Title: Probable acyl-CoA dehydrogenase (PA2552) in Pseudomonas aeruginosa

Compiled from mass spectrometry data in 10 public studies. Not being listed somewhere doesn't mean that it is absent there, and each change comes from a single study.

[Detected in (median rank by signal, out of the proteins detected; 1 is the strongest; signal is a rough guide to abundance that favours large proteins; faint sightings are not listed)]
- cultured cells — #420 of 3100 (8 studies, middle half 320 to 820)
- cultured cells (Pseudomonas aeruginosa with Pseudomonas phage phiKZ) — #1300 of 3000 (2 studies, 1100 to 1500)
- cultured cells (Pseudomonas aeruginosa with Pseudomonas phage WCHPA-P1) — #1800 of 3400 (1 study)

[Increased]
- Pseudomonas aeruginosa clinical isolate LESB58 grown in cation-adjusted Mueller-Hinton broth; hydrogen peroxide (2 h) vs untreated 2 h control: 1.5-fold (n=4)

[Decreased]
- Pseudomonas aeruginosa clinical isolate LESB58 grown in cation-adjusted Mueller-Hinton broth; carbenicillin (4 h) vs untreated 4 h control: 1.6-fold (n=4)
- Pseudomonas aeruginosa cultured in LB medium to early stationary phase; oxaborole-resistant mutant 11 vs wild type: 1.5-fold (n=4)